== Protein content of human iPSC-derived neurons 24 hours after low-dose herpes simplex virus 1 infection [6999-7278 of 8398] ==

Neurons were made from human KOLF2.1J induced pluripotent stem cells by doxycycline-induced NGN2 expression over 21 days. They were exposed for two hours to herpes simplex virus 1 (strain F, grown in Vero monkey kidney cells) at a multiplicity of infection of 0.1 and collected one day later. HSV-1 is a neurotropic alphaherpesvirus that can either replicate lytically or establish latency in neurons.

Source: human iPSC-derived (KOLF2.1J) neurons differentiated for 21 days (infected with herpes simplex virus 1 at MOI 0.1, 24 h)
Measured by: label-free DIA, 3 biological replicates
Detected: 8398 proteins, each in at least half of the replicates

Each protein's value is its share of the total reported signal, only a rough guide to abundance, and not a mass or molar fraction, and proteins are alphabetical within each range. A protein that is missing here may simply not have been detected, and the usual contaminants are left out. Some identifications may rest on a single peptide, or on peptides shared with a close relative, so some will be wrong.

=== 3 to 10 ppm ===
gene	accession	protein_name	matched_species
ABHD17A	Q96GS6	Alpha/beta hydrolase domain-containing protein 17A	Homo sapiens
ABT1	Q9ULW3	Activator of basal transcription 1	Homo sapiens
ACSF2	Q96CM8	Medium-chain acyl-CoA ligase ACSF2, mitochondrial	Homo sapiens
ACTR5	Q9H9F9	Actin-related protein 5	Homo sapiens
ADGRB1	O14514	Adhesion G protein-coupled receptor B1	Homo sapiens
AKR1B15/AKR1B10	C9JRZ8	Aldo-keto reductase family 1 member B15	Homo sapiens
ALKBH6	Q3KRA9	Probable RNA/DNA demethylase ALKBH6	Homo sapiens
ANAPC10	Q9UM13	Anaphase-promoting complex subunit 10	Homo sapiens
ANKRD16	Q6P6B7	Ankyrin repeat domain-containing protein 16	Homo sapiens
AOX1	Q06278	Aldehyde oxidase	Homo sapiens
ARHGEF10	O15013	Rho guanine nucleotide exchange factor 10	Homo sapiens
ARL6IP6	Q8N6S5	ADP-ribosylation factor-like protein 6-interacting protein 6	Homo sapiens
ASNSD1	Q9NWL6	Asparagine synthetase domain-containing protein 1	Homo sapiens
BAD	Q92934	Bcl2-associated agonist of cell death	Homo sapiens
BCLAF3	A2AJT9	BCLAF1 and THRAP3 family member 3	Homo sapiens
BMI1	P35226	Polycomb complex protein BMI-1	Homo sapiens
C8orf33	Q9H7E9	UPF0488 protein C8orf33	Homo sapiens
CA2	P00918	Carbonic anhydrase 2	Homo sapiens
CACTIN	Q8WUQ7	Splicing factor Cactin	Homo sapiens
CASP5	P51878	Caspase-5	Homo sapiens
CCDC120	Q96HB5	Coiled-coil domain-containing protein 120	Homo sapiens
CCDC177	Q9NQR7	Coiled-coil domain-containing protein 177	Homo sapiens
CCNL2	Q96S94	Cyclin-L2	Homo sapiens
CCNT2	O60583	Cyclin-T2	Homo sapiens
CCT6B	Q92526	T-complex protein 1 subunit zeta-2	Homo sapiens
CD46	P15529	Membrane cofactor protein	Homo sapiens
CDK5RAP1	Q96SZ6	Mitochondrial tRNA methylthiotransferase CDK5RAP1	Homo sapiens
CEP152	O94986	Centrosomal protein of 152 kDa	Homo sapiens
CFAP418	Q96NL8	Cilia- and flagella-associated protein 418	Homo sapiens
CHAC2	Q8WUX2	Glutathione-specific gamma-glutamylcyclotransferase 2	Homo sapiens
CHEK2	O96017	Serine/threonine-protein kinase Chk2	Homo sapiens
CHIC2	Q9UKJ5	Cysteine-rich hydrophobic domain-containing protein 2	Homo sapiens
CHRD	Q9H2X0	Chordin	Homo sapiens
CHST8	Q9H2A9	Carbohydrate sulfotransferase 8	Homo sapiens
CLASRP	Q8N2M8	CLK4-associating serine/arginine rich protein	Homo sapiens
CLK2	P49760	Dual specificity protein kinase CLK2	Homo sapiens
COMMD6	Q7Z4G1	COMM domain-containing protein 6	Homo sapiens
CRIPT	Q9P021	Cysteine-rich PDZ-binding protein	Homo sapiens
DEF8	Q6ZN54	Differentially expressed in FDCP 8 homolog	Homo sapiens
DENND1B	Q6P3S1	DENN domain-containing protein 1B	Homo sapiens
DIS3L	Q8TF46	DIS3-like exonuclease 1	Homo sapiens
DNAJC21	Q5F1R6	DnaJ homolog subfamily C member 21	Homo sapiens
DNAJC28	Q9NX36	DnaJ homolog subfamily C member 28	Homo sapiens
DOCK5	Q9H7D0	Dedicator of cytokinesis protein 5	Homo sapiens
DTX4	Q9Y2E6	E3 ubiquitin-protein ligase DTX4	Homo sapiens
ECT2	Q9H8V3	Protein ECT2	Homo sapiens
EIF2D	P41214	Eukaryotic translation initiation factor 2D	Homo sapiens
EPHA8	P29322	Ephrin type-A receptor 8	Homo sapiens
F2R	P25116	Proteinase-activated receptor 1	Homo sapiens
FAM151B	Q6UXP7	Protein FAM151B	Homo sapiens
FAM193A	P78312	Protein FAM193A	Homo sapiens
FBXL4	Q9UKA2	F-box/LRR-repeat protein 4	Homo sapiens
GEMIN2	O14893	Gem-associated protein 2	Homo sapiens
GGA2	Q9UJY4	ADP-ribosylation factor-binding protein GGA2	Homo sapiens
GINS3	Q9BRX5	DNA replication complex GINS protein PSF3	Homo sapiens
GJC1	P36383	Gap junction gamma-1 protein	Homo sapiens
GKAP1	Q5VSY0	G kinase-anchoring protein 1	Homo sapiens
GNG4	P50150	Guanine nucleotide-binding protein G(I)/G(S)/G(O) subunit gamma-4	Homo sapiens
GON4L/YY1AP1	Q3T8J9	GON-4-like protein	Homo sapiens
GSTT1	P30711	Glutathione S-transferase theta-1	Homo sapiens
GTPBP8	Q8N3Z3	GTP-binding protein 8	Homo sapiens
HDAC11	Q96DB2	Histone deacetylase 11	Homo sapiens
HMGXB4	Q9UGU5	HMG domain-containing protein 4	Homo sapiens
HOMER2	Q9NSB8	Homer protein homolog 2	Homo sapiens
HSF1	Q00613	Heat shock factor protein 1	Homo sapiens
HSPG2	P98160	Basement membrane-specific heparan sulfate proteoglycan core protein	Homo sapiens
HYAL2	Q12891	Hyaluronidase-2	Homo sapiens
ICE1	Q9Y2F5	Little elongation complex subunit 1	Homo sapiens
IFFO2/IFFO1	Q5TF58	Intermediate filament family orphan 2	Homo sapiens
IFT74	Q96LB3	Intraflagellar transport protein 74 homolog	Homo sapiens
IFT80	Q9P2H3	Intraflagellar transport protein 80 homolog	Homo sapiens
IMMP2L	Q96T52	Mitochondrial inner membrane protease subunit 2	Homo sapiens
ING2	Q9H160	Inhibitor of growth protein 2	Homo sapiens
ING4/ING5	Q9UNL4	Inhibitor of growth protein 4	Homo sapiens
IP6K2	Q9UHH9	Inositol hexakisphosphate kinase 2	Homo sapiens
ITGA1	P56199	Integrin alpha-1	Homo sapiens
ITPR2	Q14571	Inositol 1,4,5-trisphosphate-gated calcium channel ITPR2	Homo sapiens
JAK1	P23458	Tyrosine-protein kinase JAK1	Homo sapiens
KAT5	Q92993	Histone acetyltransferase KAT5	Homo sapiens
KATNA1	O75449	Katanin p60 ATPase-containing subunit A1	Homo sapiens
KCTD2	Q14681	BTB/POZ domain-containing protein KCTD2	Homo sapiens
L3MBTL2	Q969R5	Lethal(3)malignant brain tumor-like protein 2	Homo sapiens
LAMTOR4	Q0VGL1	Ragulator complex protein LAMTOR4	Homo sapiens
LARP1B	Q659C4	La-related protein 1B	Homo sapiens
LEFTY1/LEFTY2	O75610	Left-right determination factor 1	Homo sapiens
LETM2	Q2VYF4	LETM1 domain-containing protein LETM2, mitochondrial	Homo sapiens
LIMD1	Q9UGP4	LIM domain-containing protein 1	Homo sapiens
LLGL2	Q6P1M3	LLGL scribble cell polarity complex component 2	Homo sapiens
LRATD2	Q96KN1	Protein LRATD2	Homo sapiens
LUZP1	Q86V48	Leucine zipper protein 1	Homo sapiens
MAGEE1	Q9HCI5	Melanoma-associated antigen E1	Homo sapiens
MGA	Q8IWI9	MAX gene-associated protein	Homo sapiens
MGAT1	P26572	Alpha-1,3-mannosyl-glycoprotein 2-beta-N-acetylglucosaminyltransferase	Homo sapiens
MINDY2	Q8NBR6	Ubiquitin carboxyl-terminal hydrolase MINDY-2	Homo sapiens
MMP2	P08253	72 kDa type IV collagenase	Homo sapiens
MNAT1	P51948	CDK-activating kinase assembly factor MAT1	Homo sapiens
MSANTD4	Q8NCY6	Myb/SANT-like DNA-binding domain-containing protein 4	Homo sapiens
MTF2	Q9Y483	Metal-response element-binding transcription factor 2	Homo sapiens
MTHFSD	Q2M296	Methenyltetrahydrofolate synthase domain-containing protein	Homo sapiens
MTRF1	O75570	Peptide chain release factor 1, mitochondrial	Homo sapiens
MVB12A	Q96EY5	Multivesicular body subunit 12A	Homo sapiens
MYO7B/MYO7A	Q6PIF6	Unconventional myosin-VIIb	Homo sapiens
NAT1	P18440	Arylamine N-acetyltransferase 1	Homo sapiens
NCAPH	Q15003	Condensin complex subunit 2	Homo sapiens
NCOR2	Q9Y618	Nuclear receptor corepressor 2	Homo sapiens
NDC80	O14777	Kinetochore protein NDC80 homolog	Homo sapiens
NID1	P14543	Nidogen-1	Homo sapiens
NKAIN1	Q4KMZ8	Sodium/potassium-transporting ATPase subunit beta-1-interacting protein 1	Homo sapiens
NKAP	Q8N5F7	NF-kappa-B-activating protein	Homo sapiens
NOP53	Q9NZM5	Ribosome biogenesis protein NOP53	Homo sapiens
NSMAF	Q92636	Protein FAN	Homo sapiens
NSUN3	Q9H649	tRNA (cytosine(34)-C(5))-methyltransferase, mitochondrial	Homo sapiens
NUDT18	Q6ZVK8	8-oxo-dGDP phosphatase NUDT18	Homo sapiens
NUDT8	Q8WV74	Mitochondrial coenzyme A diphosphatase NUDT8	Homo sapiens
NYNRIN	Q9P2P1	Protein NYNRIN	Homo sapiens
OBSL1	O75147	Obscurin-like protein 1	Homo sapiens
OGFOD3	Q6PK18	2-oxoglutarate and iron-dependent oxygenase domain-containing protein 3	Homo sapiens
PARP4	Q9UKK3	Protein mono-ADP-ribosyltransferase PARP4	Homo sapiens
PCDHB10	Q9UN67	Protocadherin beta-10	Homo sapiens
PDZD7	Q9H5P4	PDZ domain-containing protein 7	Homo sapiens
PEX13	Q92968	Peroxisomal membrane protein PEX13	Homo sapiens
PEX19	P40855	Peroxisomal biogenesis factor 19	Homo sapiens
PHF12	Q96QT6	PHD finger protein 12	Homo sapiens
PHF8	Q9UPP1	Histone lysine demethylase PHF8	Homo sapiens
PKD2	Q13563	Polycystin-2	Homo sapiens
PLPPR2	Q96GM1	Phospholipid phosphatase-related protein type 2	Homo sapiens
PNMA8A	Q86V59	Paraneoplastic antigen-like protein 8A	Homo sapiens
POLR2J	P52435	DNA-directed RNA polymerase II subunit RPB11-a	Homo sapiens
PPP1R12B	O60237	Protein phosphatase 1 regulatory subunit 12B	Homo sapiens
PPP4R4	Q6NUP7	Serine/threonine-protein phosphatase 4 regulatory subunit 4	Homo sapiens
PRPS2	P11908	Ribose-phosphate pyrophosphokinase 2	Homo sapiens
PRR12	Q9ULL5	Proline-rich protein 12	Homo sapiens
PTPN3	P26045	Tyrosine-protein phosphatase non-receptor type 3	Homo sapiens
PTPRR	Q15256	Receptor-type tyrosine-protein phosphatase R	Homo sapiens
PUS3	Q9BZE2	tRNA pseudouridine(38/39) synthase	Homo sapiens
PYROXD1	Q8WU10	Pyridine nucleotide-disulfide oxidoreductase domain-containing protein 1	Homo sapiens
RBFOX1	Q9NWB1	RNA binding protein fox-1 homolog 1	Homo sapiens
RGS4	P49798	Regulator of G-protein signaling 4	Homo sapiens
RGS7BP	Q6MZT1	Regulator of G-protein signaling 7-binding protein	Homo sapiens
RIN2	Q8WYP3	Ras and Rab interactor 2	Homo sapiens
RIPK1	Q13546	Receptor-interacting serine/threonine-protein kinase 1	Homo sapiens
RNASEH2B	Q5TBB1	Ribonuclease H2 subunit B	Homo sapiens
RND2	P52198	Rho-related GTP-binding protein RhoN	Homo sapiens
RNF146	Q9NTX7	E3 ubiquitin-protein ligase RNF146	Homo sapiens
ROR1	Q01973	Inactive tyrosine-protein kinase transmembrane receptor ROR1	Homo sapiens
RRN3	Q9NYV6	RNA polymerase I-specific transcription initiation factor RRN3	Homo sapiens
RTN4R	Q9BZR6	Reticulon-4 receptor	Homo sapiens
SCN7A	Q01118	Sodium channel protein type 7 subunit alpha	Homo sapiens
SEMA5B	Q9P283	Semaphorin-5B	Homo sapiens
SF3B5	Q9BWJ5	Splicing factor 3B subunit 5	Homo sapiens
SIK2	Q9H0K1	Serine/threonine-protein kinase SIK2	Homo sapiens
SINHCAF	Q9NP50	SIN3-HDAC complex-associated factor	Homo sapiens
SLC19A1	P41440	Reduced folate transporter	Homo sapiens
SLC35G2	Q8TBE7	Solute carrier family 35 member G2	Homo sapiens
SLC39A3	Q9BRY0	Zinc transporter ZIP3	Homo sapiens
SLC45A4	Q5BKX6	Solute carrier family 45 member 4	Homo sapiens
SLC4A3	P48751	Anion exchange protein 3	Homo sapiens
SLITRK3	O94933	SLIT and NTRK-like protein 3	Homo sapiens
SMIM7	Q9BQ49	Small integral membrane protein 7	Homo sapiens
SNRNP48	Q6IEG0	U11/U12 small nuclear ribonucleoprotein 48 kDa protein	Homo sapiens
SNX16	P57768	Sorting nexin-16	Homo sapiens
SPEG	Q15772	Striated muscle preferentially expressed protein kinase	Homo sapiens
SPIRE2	Q8WWL2	Protein spire homolog 2	Homo sapiens
SQOR	Q9Y6N5	Sulfide:quinone oxidoreductase, mitochondrial	Homo sapiens
ST3GAL5	Q9UNP4	Lactosylceramide alpha-2,3-sialyltransferase	Homo sapiens
STAT5A	P42229	Signal transducer and activator of transcription 5A	Homo sapiens
STK11IP	Q8N1F8	Serine/threonine-protein kinase 11-interacting protein	Homo sapiens
STK26	Q9P289	Serine/threonine-protein kinase 26	Homo sapiens
STX2	P32856	Syntaxin-2	Homo sapiens
STXBP2	Q15833	Syntaxin-binding protein 2	Homo sapiens
SUCO	Q9UBS9	SUN domain-containing ossification factor	Homo sapiens
SUV39H2	Q9H5I1	Histone-lysine N-methyltransferase SUV39H2	Homo sapiens
SYAP1	Q96A49	Synapse-associated protein 1	Homo sapiens
SYF2	O95926	Pre-mRNA-splicing factor SYF2	Homo sapiens
SYK	P43405	Tyrosine-protein kinase SYK	Homo sapiens
SYT4	Q9H2B2	Synaptotagmin-4	Homo sapiens
TAF1B	Q53T94	TATA box-binding protein-associated factor RNA polymerase I subunit B	Homo sapiens
TAF1L/TAF1	Q8IZX4	Transcription initiation factor TFIID subunit 1-like	Homo sapiens
TBC1D19	Q8N5T2	TBC1 domain family member 19	Homo sapiens
TMEM151A	Q8N4L1	Transmembrane protein 151A	Homo sapiens
TMEM161A	Q9NX61	Transmembrane protein 161A	Homo sapiens
TMEM178A	Q8NBL3	Transmembrane protein 178A	Homo sapiens
TMEM240	Q5SV17	Transmembrane protein 240	Homo sapiens
TMEM74B	Q9NUR3	Transmembrane protein 74B	Homo sapiens
TOMM20	Q15388	Mitochondrial import receptor subunit TOM20 homolog	Homo sapiens
TOMM7	Q9P0U1	Mitochondrial import receptor subunit TOM7 homolog	Homo sapiens
TPBG	Q13641	Trophoblast glycoprotein	Homo sapiens
TRAF3IP1	Q8TDR0	TRAF3-interacting protein 1	Homo sapiens
TRAK1	Q9UPV9	Trafficking kinesin-binding protein 1	Homo sapiens
TRIM4	Q9C037	E3 ubiquitin-protein ligase TRIM4	Homo sapiens
TRIM62	Q9BVG3	E3 ubiquitin-protein ligase TRIM62	Homo sapiens
TRIM65	Q6PJ69	E3 ubiquitin-protein ligase TRIM65	Homo sapiens
TRM1	P06490	Tripartite terminase subunit 1	Human herpesvirus 1
TSPAN15	O95858	Tetraspanin-15	Homo sapiens
TSR3	Q9UJK0	18S rRNA aminocarboxypropyltransferase	Homo sapiens
TUBGCP6	Q96RT7	Gamma-tubulin complex component 6	Homo sapiens
VASH2	Q86V25	Tubulinyl-Tyr carboxypeptidase 2	Homo sapiens
VHL	P40337	von Hippel-Lindau disease tumor suppressor	Homo sapiens
WRAP73	Q9P2S5	WD repeat-containing protein WRAP73	Homo sapiens
YIPF1	Q9Y548	Protein YIPF1	Homo sapiens
YOD1	Q5VVQ6	Ubiquitin thioesterase OTU1	Homo sapiens
ZBTB14	O43829	Zinc finger and BTB domain-containing protein 14	Homo sapiens
ZBTB41	Q5SVQ8	Zinc finger and BTB domain-containing protein 41	Homo sapiens
ZCRB1	Q8TBF4	Zinc finger CCHC-type and RNA-binding motif-containing protein 1	Homo sapiens
ZDHHC18	Q9NUE0	Palmitoyltransferase ZDHHC18	Homo sapiens
ZDHHC20	Q5W0Z9	Palmitoyltransferase ZDHHC20	Homo sapiens
ZDHHC9	Q9Y397	Palmitoyltransferase ZDHHC9	Homo sapiens
ZFP91	Q96JP5	E3 ubiquitin-protein ligase ZFP91	Homo sapiens
ZMYM1	Q5SVZ6	Zinc finger MYM-type protein 1	Homo sapiens
ZNF292	O60281	Zinc finger protein 292	Homo sapiens
ZNF574	Q6ZN55	Zinc finger protein 574	Homo sapiens
ZNF761/ZNF813	Q86XN6	Zinc finger protein 761	Homo sapiens
ZNF8	P17098	Zinc finger protein 8	Homo sapiens
ZSWIM5	Q9P217	Zinc finger SWIM domain-containing protein 5	Homo sapiens

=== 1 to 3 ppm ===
gene_name	accession	name
AMBRA1	Q9C0C7	Activating molecule in BECN1-regulated autophagy protein 1
AMIGO3	Q86WK7	Amphoterin-induced protein 3
ARHGEF25	Q86VW2	Rho guanine nucleotide exchange factor 25
ARID4B/ARID4A	Q4LE39	AT-rich interactive domain-containing protein 4B
ATF6B	Q99941	Cyclic AMP-dependent transcription factor ATF-6 beta
BBS5	Q8N3I7	BBSome complex member BBS5
BSDC1	Q9NW68	BSD domain-containing protein 1
C3orf33	Q6P1S2	Protein C3orf33
CDK2AP1	O14519	Cyclin-dependent kinase 2-associated protein 1
CEP78	Q5JTW2	Centrosomal protein of 78 kDa
CRTC3	Q6UUV7	CREB-regulated transcription coactivator 3
DENND2B	P78524	DENN domain-containing protein 2B
DGKB	Q9Y6T7	Diacylglycerol kinase beta
EEPD1	Q7L9B9	Endonuclease/exonuclease/phosphatase family domain-containing protein 1
ELP4	Q96EB1	Elongator complex protein 4
FAM131B	Q86XD5	Protein FAM131B
FHL2	Q14192	Four and a half LIM domains protein 2
FOXRED2	Q8IWF2	FAD-dependent oxidoreductase domain-containing protein 2
FSTL4	Q6MZW2	Follistatin-related protein 4
GAS2L3	Q86XJ1	GAS2-like protein 3
GOLGA5	Q8TBA6	Golgin subfamily A member 5
HOOK1	Q9UJC3	Protein Hook homolog 1
INPP5J	Q15735	Phosphatidylinositol 4,5-bisphosphate 5-phosphatase A
LRFN4	Q6PJG9	Leucine-rich repeat and fibronectin type-III domain-containing protein 4
LRRC73	Q5JTD7	Leucine-rich repeat-containing protein 73
MAVS	Q7Z434	Mitochondrial antiviral-signaling protein
MCRS1	Q96EZ8	Microspherule protein 1
MED11	Q9P086	Mediator of RNA polymerase II transcription subunit 11
MIEF2	Q96C03	Mitochondrial dynamics protein MID49
MKI67	P46013	Proliferation marker protein Ki-67
MMP24	Q9Y5R2	Matrix metalloproteinase-24
NDST3	O95803	Bifunctional heparan sulfate N-deacetylase/N-sulfotransferase 3
NDUFA3	O95167	NADH dehydrogenase [ubiquinone] 1 alpha subcomplex subunit 3
NGFR	P08138	Tumor necrosis factor receptor superfamily member 16
NLGN4Y	Q8NFZ3	Neuroligin-4, Y-linked
NQO1	P15559	NAD(P)H dehydrogenase [quinone] 1
NRN1	Q9NPD7	Neuritin
OSBPL3	Q9H4L5	Oxysterol-binding protein-related protein 3
PCSK1N	Q9UHG2	ProSAAS
PEX10	O60683	Peroxisome biogenesis factor 10
PLOD2	O00469	Procollagen-lysine,2-oxoglutarate 5-dioxygenase 2
POGLUT3	Q7Z4H8	Protein O-glucosyltransferase 3
PTPRZ1	P23471	Receptor-type tyrosine-protein phosphatase zeta
RPS6KA4	O75676	Ribosomal protein S6 kinase alpha-4
RXRG	P48443	Retinoic acid receptor RXR-gamma
SENP1	Q9P0U3	Sentrin-specific protease 1
SENP2	Q9HC62	Sentrin-specific protease 2
SLC35B3	Q9H1N7	Adenosine 3'-phospho 5'-phosphosulfate transporter 2
SLC36A4	Q6YBV0	Neutral amino acid uniporter 4
SLC39A14	Q15043	Metal cation symporter ZIP14
SLC6A15	Q9H2J7	Sodium-dependent neutral amino acid transporter B(0)AT2
SRPX	P78539	Sushi repeat-containing protein SRPX
STX4	Q12846	Syntaxin-4
TAF1C	Q15572	TATA box-binding protein-associated factor RNA polymerase I subunit C
TERF1	P54274	Telomeric repeat-binding factor 1
TMEM135	Q86UB9	Transmembrane protein 135
TMEM268	Q5VZI3	Transmembrane protein 268
TMEM62	Q0P6H9	Transmembrane protein 62
TP53	P04637	Cellular tumor antigen p53
TRIQK	Q629K1	Triple QxxK/R motif-containing protein
UBE2F	Q969M7	NEDD8-conjugating enzyme UBE2F
UBE3D	Q7Z6J8	E3 ubiquitin-protein ligase E3D
USP6NL	Q92738	USP6 N-terminal-like protein
ZFP37	Q9Y6Q3	Zinc finger protein 37 homolog
ZKSCAN8	Q15776	Zinc finger protein with KRAB and SCAN domains 8
ZNF195	O14628	Zinc finger protein 195